**Dguok, Deoxyguanosine kinase in Rattus norvegicus**

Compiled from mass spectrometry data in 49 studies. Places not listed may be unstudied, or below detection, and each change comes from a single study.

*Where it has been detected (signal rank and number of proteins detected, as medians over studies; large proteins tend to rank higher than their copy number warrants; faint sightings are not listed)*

glomerulus: no. 580 of 6200 (1 study)
kidney tubules: no. 590 of 5900 (1 study)
right ventricle: no. 860 of 5300 (1 study)
left ventricle: no. 980 of 5400 (1 study)
kidney: no. 1300 of 6200 (4 studies, 1200 to 1800)
right atrium: no. 1300 of 5700 (1 study)
INS-1E cells: no. 1800 of 10000 (1 study)
heart: no. 1200 of 4300 (8 studies, middle half 580 to 1300)
prostate: no. 1100 of 3900 (1 study)
Sertoli cells: no. 1300 of 4400 (1 study)
left atrium: no. 1500 of 5600 (1 study)
heart left ventricle: no. 1200 of 3300 (4 studies, 540 to 1400)
bone marrow mesenchymal stromal cells: no. 1800 of 7300 (1 study)
liver: no. 1300 of 3600 (8 studies, middle half 980 to 1600)
frontal cortex: no. 2000 of 5800 (2 studies, 1100 to 2800)
NR8383 cells: no. 2100 of 6000 (1 study)
cochlea: no. 1200 of 2000 (1 study)
lung: no. 2400 of 7600 (2 studies, 2000 to 2700)
cerebellar white matter: no. 2000 of 4900 (1 study)
cerebellum molecular layer: no. 2100 of 5100 (1 study)
atrial cardiomyocytes: no. 2000 of 4400 (1 study)
skeletal muscle: no. 1800 of 3400 (1 study)
submandibular gland: no. 2300 of 4700 (1 study)
neurointermediate lobe of pituitary: no. 2900 of 7400 (2 studies, 2600 to 3200)
trigeminal ganglion: no. 2400 of 4800 (1 study)
spinal cord: no. 3200 of 6700 (2 studies, 3100 to 3300)
hippocampus: no. 3000 of 5600 (5 studies, 2200 to 3600)
medial amygdala: no. 2700 of 4500 (1 study)
testis: no. 3200 of 5600 (1 study)
spermatocytes: no. 2900 of 4300 (1 study)
cultured neuronal cells: no. 4300 of 6300 (1 study)

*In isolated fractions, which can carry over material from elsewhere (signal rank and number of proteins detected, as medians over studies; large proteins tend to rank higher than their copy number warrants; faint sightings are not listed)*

INS-1E cells, membranes: no. 1100 of 9300 (1 study)

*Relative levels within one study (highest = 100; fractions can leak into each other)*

kidney 100, skeletal muscle 60, lung 54, testis 28
fractions of INS-1E cells: membranes 100, whole 62, nucleus 20, cytoplasm 9

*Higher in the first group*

membrane-enriched fraction of rat L6 myoblast cell line differentiated into myotubes; 3 days of differentiation vs undifferentiated myoblasts: 1.6× (n=3)
membrane-enriched fraction of rat L6 myoblast cell line differentiated into myotubes; 7-day myotubes vs undifferentiated myoblasts: 2.2× (n=3)

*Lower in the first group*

colonic epithelial cells isolated from male Wistar Munich rats; bile acid diet (1% w/w, 10 days) vs control diet: 1.3× (n=5)

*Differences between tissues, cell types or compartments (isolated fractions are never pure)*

Rattus norvegicus INS-1E cells; cytoplasm vs total lysate: 9.5× lower (n=3)
Rattus norvegicus INS-1E cells; nucleus vs total lysate: 3× lower (n=3)
heart tissue of rats; left atrium vs left ventricle: 1.8× lower (n=3)
Rattus norvegicus; lung vs kidney: 2× lower (n=4)
heart tissue of rats; right atrium vs right ventricle: 1.6× lower (n=3)
Rattus norvegicus; testis vs kidney: 3.2× lower (n=4)